== Oryza sativa ASB1 – Anthranilate synthase beta subunit 1, chloroplastic ==

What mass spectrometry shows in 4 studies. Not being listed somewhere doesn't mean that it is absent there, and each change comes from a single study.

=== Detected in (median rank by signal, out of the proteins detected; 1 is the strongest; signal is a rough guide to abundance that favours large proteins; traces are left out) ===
- anther	rank 960 of 1700 (1 study)
- leaf	rank 3000 of 6800 (2 studies, 2400 to 3600)
- seed	rank 3200 of 6000 (1 study)

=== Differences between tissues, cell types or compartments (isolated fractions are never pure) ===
- seed vs leaf [Oryza sativa]: 3-fold higher (n=3)